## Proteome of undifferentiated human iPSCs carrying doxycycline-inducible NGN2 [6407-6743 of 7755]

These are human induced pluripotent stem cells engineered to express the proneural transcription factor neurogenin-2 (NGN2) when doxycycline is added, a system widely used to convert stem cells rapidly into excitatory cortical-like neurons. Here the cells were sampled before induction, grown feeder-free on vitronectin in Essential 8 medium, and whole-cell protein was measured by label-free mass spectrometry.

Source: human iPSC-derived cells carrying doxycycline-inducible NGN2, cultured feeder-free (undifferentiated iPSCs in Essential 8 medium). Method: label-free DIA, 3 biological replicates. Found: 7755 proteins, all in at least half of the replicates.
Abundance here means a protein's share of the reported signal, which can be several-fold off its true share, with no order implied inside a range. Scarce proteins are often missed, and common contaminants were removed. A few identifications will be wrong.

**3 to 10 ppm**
gene,description
ABCA1,Phospholipid-transporting ATPase ABCA1
ABHD13,Protein ABHD13
ABL1,Tyrosine-protein kinase ABL1
ACSF2,"Medium-chain acyl-CoA ligase ACSF2, mitochondrial"
ACTR6,Actin-related protein 6
ACVR2B,Activin receptor type-2B
ADAMTS1,A disintegrin and metalloproteinase with thrombospondin motifs 1
AFAP1L1,Actin filament-associated protein 1-like 1
AFG1L,AFG1-like ATPase
ALAD,Delta-aminolevulinic acid dehydratase
ALG10/ALG10B,"Dol-P-Glc:Glc(2)Man(9)GlcNAc(2)-PP-Dol alpha-1,2-glucosyltransferase"
ALMS1,Centrosome-associated protein ALMS1
ANKRD40,Ankyrin repeat domain-containing protein 40
AP5S1,AP-5 complex subunit sigma-1
APPL2,DCC-interacting protein 13-beta
ARB2A,Cotranscriptional regulator ARB2A
ARFGAP3,ADP-ribosylation factor GTPase-activating protein 3
ARHGAP26,Rho GTPase-activating protein 26
ARHGEF4,Rho guanine nucleotide exchange factor 4
ARHGEF5,Rho guanine nucleotide exchange factor 5
ARHGEF6,Rho guanine nucleotide exchange factor 6
ARL6,ADP-ribosylation factor-like protein 6
ARPIN,Arpin
ASAP1,"Arf-GAP with SH3 domain, ANK repeat and PH domain-containing protein 1"
ATF6,Cyclic AMP-dependent transcription factor ATF-6 alpha
ATF6B,Cyclic AMP-dependent transcription factor ATF-6 beta
ATG2A,Autophagy-related protein 2 homolog A
ATP13A3,Polyamine-transporting ATPase 13A3
ATP8A1,Phospholipid-transporting ATPase IA
B3GLCT,"Beta-1,3-glucosyltransferase"
B4GALT1,"Beta-1,4-galactosyltransferase 1"
BAG1,BAG family molecular chaperone regulator 1
BCHE,Cholinesterase
BLTP3A,Bridge-like lipid transfer protein family member 3A
BRCA2,Breast cancer type 2 susceptibility protein
BRSK2,Serine/threonine-protein kinase BRSK2
BTD,Biotinidase
C2orf76,UPF0538 protein C2orf76
C3orf38,Uncharacterized protein C3orf38
C6orf89,Bombesin receptor-activated protein C6orf89
CALCOCO1,Calcium-binding and coiled-coil domain-containing protein 1
CAMK1,Calcium/calmodulin-dependent protein kinase type 1
CARD11,Caspase recruitment domain-containing protein 11
CAVIN1,Caveolae-associated protein 1
CCDC85B,Coiled-coil domain-containing protein 85B
CCDC91,Coiled-coil domain-containing protein 91
CD200,OX-2 membrane glycoprotein
CDC26,Anaphase-promoting complex subunit CDC26
CDC42BPA,Serine/threonine-protein kinase MRCK alpha
CDC45,Cell division control protein 45 homolog
CEP76,Centrosomal protein of 76 kDa
CEP95,Centrosomal protein of 95 kDa
CEP97,Centrosomal protein of 97 kDa
CGAS,Cyclic GMP-AMP synthase
CHN1,N-chimaerin
CKM,Creatine kinase M-type
CMC1,COX assembly mitochondrial protein homolog
CNNM4,Metal transporter CNNM4
CNOT4,CCR4-NOT transcription complex subunit 4
CNOT6L,CCR4-NOT transcription complex subunit 6-like
COL5A2,Collagen alpha-2(V) chain
COMMD8,COMM domain-containing protein 8
COP1,E3 ubiquitin-protein ligase COP1
CRACD,Capping protein-inhibiting regulator of actin dynamics
CRELD1,Protein disulfide isomerase CRELD1
CRIP2,Cysteine-rich protein 2
CYB5R4,Cytochrome b5 reductase 4
DALRD3,DALR anticodon-binding domain-containing protein 3
DCAF5,DDB1- and CUL4-associated factor 5
DDB2,DNA damage-binding protein 2
DENND4B,DENN domain-containing protein 4B
DENND4C,DENN domain-containing protein 4C
DHRS3,Short-chain dehydrogenase/reductase 3
DIP2C,Disco-interacting protein 2 homolog C
DNAJC25,DnaJ homolog subfamily C member 25
DNAL1,Dynein axonemal light chain 1
DNM1,Dynamin-1
DNTTIP1,Deoxynucleotidyltransferase terminal-interacting protein 1
DOCK9,Dedicator of cytokinesis protein 9
DOP1B,Protein DOP1B
DSC2,Desmocollin-2
DTX2,Probable E3 ubiquitin-protein ligase DTX2
DVL1,Segment polarity protein dishevelled homolog DVL-1
DYNC2I1,Cytoplasmic dynein 2 intermediate chain 1
EFEMP1,EGF-containing fibulin-like extracellular matrix protein 1
EFNB1,Ephrin-B1
EGFL7,Epidermal growth factor-like protein 7
EIF4EBP2,Eukaryotic translation initiation factor 4E-binding protein 2
ELP4,Elongator complex protein 4
EML2,Echinoderm microtubule-associated protein-like 2
ENTR1,Endosome-associated-trafficking regulator 1
EPHA4,Ephrin type-A receptor 4
EPHA7,Ephrin type-A receptor 7
ERCC6,DNA excision repair protein ERCC-6
ESRRA,Steroid hormone receptor ERR1
FAM107B,Protein FAM107B
FAM133B,Protein FAM133B
FAM171A2,Protein FAM171A2
FAM222B,Protein FAM222B
FAM234B,Protein FAM234B
FAM83H,Protein FAM83H
FAM8A1,Protein FAM8A1
FANCG,Fanconi anemia group G protein
FAR2,Fatty acyl-CoA reductase 2
FARP2,"FERM, ARHGEF and pleckstrin domain-containing protein 2"
FBXO3,F-box only protein 3
FBXO46,F-box only protein 46
FBXW2,F-box/WD repeat-containing protein 2
FBXW9,F-box/WD repeat-containing protein 9
FEZ1,Fasciculation and elongation protein zeta-1
FGFR4,Fibroblast growth factor receptor 4
FHL1,Four and a half LIM domains protein 1
FIG4,Polyphosphoinositide phosphatase
FIZ1,Flt3-interacting zinc finger protein 1
FKBPL,FK506-binding protein-like
FOXD3,Forkhead box protein D3
FOXJ3,Forkhead box protein J3
FOXO1,Forkhead box protein O1
FRA10AC1,Protein FRA10AC1
GABPB1,GA-binding protein subunit beta-1
GATM,"Glycine amidinotransferase, mitochondrial"
GBX2,Homeobox protein GBX-2
GGA1,ADP-ribosylation factor-binding protein GGA1
GLIPR2,Golgi-associated plant pathogenesis-related protein 1
GOLGA1,Golgin subfamily A member 1
GORAB,RAB6-interacting golgin
GORASP1,Golgi reassembly-stacking protein 1
GPSM1,G-protein-signaling modulator 1
GRHL2,Grainyhead-like protein 2 homolog
GRIP1,Glutamate receptor-interacting protein 1
GZF1,GDNF-inducible zinc finger protein 1
H6PD,GDH/6PGL endoplasmic bifunctional protein
HAS3,Hyaluronan synthase 3
HAUS3,HAUS augmin-like complex subunit 3
HDAC4,Histone deacetylase 4
HECW2,E3 ubiquitin-protein ligase HECW2
HJURP,Holliday junction recognition protein
HLA-C,"HLA class I histocompatibility antigen, C alpha chain"
HSD17B8,(3R)-3-hydroxyacyl-CoA dehydrogenase
IFIT5,Interferon-induced protein with tetratricopeptide repeats 5
IFT122,Intraflagellar transport protein 122 homolog
IFT52,Intraflagellar transport protein 52 homolog
IGFBPL1,Insulin-like growth factor-binding protein-like 1
ILRUN,Protein ILRUN
INAVA,Innate immunity activator protein
IP6K1,Inositol hexakisphosphate kinase 1
IPO13,Importin-13
IRS1,Insulin receptor substrate 1
ISLR,Immunoglobulin superfamily containing leucine-rich repeat protein
ITFG2,KICSTOR complex protein ITFG2
ITGB4,Integrin beta-4
JMJD7,Bifunctional peptidase and (3S)-lysyl hydroxylase JMJD7
KANK2,KN motif and ankyrin repeat domain-containing protein 2
KAT14,Cysteine-rich protein 2-binding protein
KATNAL1,Katanin p60 ATPase-containing subunit A-like 1
KBTBD11,Kelch repeat and BTB domain-containing protein 11
KBTBD2,Kelch repeat and BTB domain-containing protein 2
KIF13B,Kinesin-like protein KIF13B
KIFAP3,Kinesin-associated protein 3
KLHDC7A,Kelch domain-containing protein 7A
KLHL12,Kelch-like protein 12
KLHL25,Kelch-like protein 25
KLHL42,Kelch-like protein 42
LAD1,Ladinin-1
LARGE1,Xylosyl- and glucuronyltransferase LARGE1
LCMT2,tRNA wybutosine-synthesizing protein 4
LIN9,Protein lin-9 homolog
LMCD1,LIM and cysteine-rich domains protein 1
LRCH2,Leucine-rich repeat and calponin homology domain-containing protein 2
LZTR1,Leucine-zipper-like transcriptional regulator 1
MADD,MAP kinase-activating death domain protein
MAPK8IP3,C-Jun-amino-terminal kinase-interacting protein 3
MAPKAP1,Target of rapamycin complex 2 subunit MAPKAP1
MARCHF7,E3 ubiquitin-protein ligase MARCHF7
MATN2,Matrilin-2
MBOAT2,Membrane-bound glycerophospholipid O-acyltransferase 2
MCUB,"Calcium uniporter regulatory subunit MCUb, mitochondrial"
MCUR1,Mitochondrial calcium uniporter regulator 1
METTL25,Probable methyltransferase-like protein 25
MFSD5,Molybdate-anion transporter
MIDEAS,Mitotic deacetylase-associated SANT domain protein
MMAA,"Methylmalonic aciduria type A protein, mitochondrial"
MMS22L,Protein MMS22-like
MOB3B,MOB kinase activator 3B
MOCS1,Molybdenum cofactor biosynthesis protein 1
MRGBP,MRG/MORF4L-binding protein
MTMR10,Myotubularin-related protein 10
MTMR3,"Phosphatidylinositol-3,5-bisphosphate 3-phosphatase MTMR3"
MTRES1,Mitochondrial transcription rescue factor 1
MYO10,Unconventional myosin-X
NAAA,N-acylethanolamine-hydrolyzing acid amidase
NAB2,NGFI-A-binding protein 2
NCOA7,Nuclear receptor coactivator 7
NDUFC1,"NADH dehydrogenase [ubiquinone] 1 subunit C1, mitochondrial"
NECTIN3,Nectin-3
NEGR1,Neuronal growth regulator 1
NEK4,Serine/threonine-protein kinase Nek4
NLGN4X,"Neuroligin-4, X-linked"
NOCT,Nocturnin
NPEPL1,Probable aminopeptidase NPEPL1
NR2C2,Nuclear receptor subfamily 2 group C member 2
NTAN1,Protein N-terminal asparagine amidohydrolase
NTRK3,NT-3 growth factor receptor
NUDT8,Mitochondrial coenzyme A diphosphatase NUDT8
PBX2,Pre-B-cell leukemia transcription factor 2
PCDHA4,Protocadherin alpha-4
PCDHB2,Protocadherin beta-2
PDE9A,"High affinity cGMP-specific 3',5'-cyclic phosphodiesterase 9A"
PDK2,"[Pyruvate dehydrogenase (acetyl-transferring)] kinase isozyme 2, mitochondrial"
PEX26,Peroxisome assembly protein 26
PEX6,Peroxisomal ATPase PEX6
PFDN4,Prefoldin subunit 4
PGAP1,GPI inositol-deacylase
PGGHG,Protein-glucosylgalactosylhydroxylysine glucosidase
PGPEP1,Pyroglutamyl-peptidase 1
PHAF1,Phagosome assembly factor 1
PIBF1,Progesterone-induced-blocking factor 1
PICK1,PRKCA-binding protein
PIGN,GPI ethanolamine phosphate transferase 1
PIK3CB,"Phosphatidylinositol 4,5-bisphosphate 3-kinase catalytic subunit beta isoform"
PLAAT3,Phospholipase A and acyltransferase 3
PLCL2,Inactive phospholipase C-like protein 2
PLEKHF2,Pleckstrin homology domain-containing family F member 2
PLEKHG2,Pleckstrin homology domain-containing family G member 2
PLEKHG4B,Pleckstrin homology domain-containing family G member 4B
PLPPR3,Phospholipid phosphatase-related protein type 3
PM20D2,Xaa-Arg dipeptidase
PRTFDC1,Phosphoribosyltransferase domain-containing protein 1
PYROXD1,Pyridine nucleotide-disulfide oxidoreductase domain-containing protein 1
QSOX1,Sulfhydryl oxidase 1
RAPGEF6,Rap guanine nucleotide exchange factor 6
RCE1,CAAX prenyl protease 2
REL,Proto-oncogene c-Rel
RGS10,Regulator of G-protein signaling 10
RHBDD1,Rhomboid-related protein 4
RHOBTB3,Rho-related BTB domain-containing protein 3
RIPK2,Receptor-interacting serine/threonine-protein kinase 2
RLIG1,RNA ligase 1
RNF14,E3 ubiquitin-protein ligase RNF14
RNF34,E3 ubiquitin-protein ligase RNF34
ROGDI,Protein rogdi homolog
RPS6KA4,Ribosomal protein S6 kinase alpha-4
RPS6KA6,Ribosomal protein S6 kinase alpha-6
RSAD1,"Radical S-adenosyl methionine domain-containing protein 1, mitochondrial"
S100A6,Protein S100-A6
S100A9,Protein S100-A9
SAMD8,Sphingomyelin synthase-related protein 1
SAV1,Protein salvador homolog 1
SCAMP4,Secretory carrier-associated membrane protein 4
SDSL,Serine dehydratase-like
SECISBP2,Selenocysteine insertion sequence-binding protein 2
SELENOM,Selenoprotein M
SEMA7A,Semaphorin-7A
SEPTIN5,Septin-5
SGO2,Shugoshin 2
SIK3,Serine/threonine-protein kinase SIK3
SIKE1,Suppressor of IKBKE 1
SIL1,Nucleotide exchange factor SIL1
SLC12A4,Solute carrier family 12 member 4
SLC22A17,Solute carrier family 22 member 17
SLC25A46,Mitochondrial outer membrane protein SLC25A46
SLC2A6,"Solute carrier family 2, facilitated glucose transporter member 6"
SLC33A1,Acetyl-coenzyme A transporter 1
SLC35E1,Solute carrier family 35 member E1
SLC52A2,"Solute carrier family 52, riboflavin transporter, member 2"
SMYD4,Protein-lysine N-methyltransferase SMYD4
SNX7,Sorting nexin-7
SOCS2,Suppressor of cytokine signaling 2
SOX13,Transcription factor SOX-13
SPIN2A/SPIN2B,Spindlin-2A
SPIRE1,Protein spire homolog 1
SPRYD7,SPRY domain-containing protein 7
SREBF1,Sterol regulatory element-binding protein 1
SS18L2,SS18-like protein 2
ST6GAL1,"Beta-galactoside alpha-2,6-sialyltransferase 1"
STK11,Serine/threonine-protein kinase STK11
STK33,Serine/threonine-protein kinase 33
STX1B,Syntaxin-1B
STX2,Syntaxin-2
SUFU,Suppressor of fused homolog
SUMF1,Formylglycine-generating enzyme
SUV39H1,Histone-lysine N-methyltransferase SUV39H1
TADA2B,Transcriptional adapter 2-beta
TBC1D16,TBC1 domain family member 16
TBC1D7,TBC1 domain family member 7
TCEAL3,Transcription elongation factor A protein-like 3
TEDC1,Tubulin epsilon and delta complex protein 1
TENT2,Poly(A) RNA polymerase GLD2
TET1,Methylcytosine dioxygenase TET1
TGFB1,Transforming growth factor beta-1 proprotein
THAP9,DNA transposase THAP9
THBS2,Thrombospondin-2
TMEM147,BOS complex subunit TMEM147
TMEM183A,Transmembrane protein 183A
TMEM94,Transmembrane protein 94
TNC,Tenascin
TRIM36,E3 ubiquitin-protein ligase TRIM36
TRPM7,Transient receptor potential cation channel subfamily M member 7
TTC13,Tetratricopeptide repeat protein 13
TTC14,Tetratricopeptide repeat protein 14
TUBB4A,Tubulin beta-4A chain
TWNK,Twinkle mtDNA helicase
UBE2J2,Ubiquitin-conjugating enzyme E2 J2
UBXN2B,UBX domain-containing protein 2B
UEVLD,Ubiquitin-conjugating enzyme E2 variant 3
UNK,RING finger protein unkempt homolog
UPP1,Uridine phosphorylase 1
UQCC4,Ubiquinol-cytochrome c reductase complex assembly factor 4
USP1,Ubiquitin carboxyl-terminal hydrolase 1
USP6NL,USP6 N-terminal-like protein
VPS13B,Intermembrane lipid transfer protein VPS13B
VPS37A,Vacuolar protein sorting-associated protein 37A
VPS37C,Vacuolar protein sorting-associated protein 37C
WDR45,WD repeat domain phosphoinositide-interacting protein 4
WDR47,WD repeat-containing protein 47
YAE1,Protein YAE1 homolog
ZBTB39,Zinc finger and BTB domain-containing protein 39
ZC3H10,Zinc finger CCCH domain-containing protein 10
ZCCHC7,Zinc finger CCHC domain-containing protein 7
ZDHHC18,Palmitoyltransferase ZDHHC18
ZER1,Protein zer-1 homolog
ZHX2,Zinc fingers and homeoboxes protein 2
ZNF195,Zinc finger protein 195
ZNF268,Zinc finger protein 268
ZNF280D,Zinc finger protein 280D
ZNF444,Zinc finger protein 444
ZNF511,Zinc finger protein 511
ZNF581,Zinc finger protein 581
ZNF608,Zinc finger protein 608
ZNF646,Zinc finger protein 646
ZNF691,Zinc finger protein 691
ZNF708,Zinc finger protein 708
ZNF724,Zinc finger protein 724
ZNF771,Zinc finger protein 771
ZNF775,Zinc finger protein 775
ZNHIT6,Box C/D snoRNA protein 1
ZZZ3,ZZ-type zinc finger-containing protein 3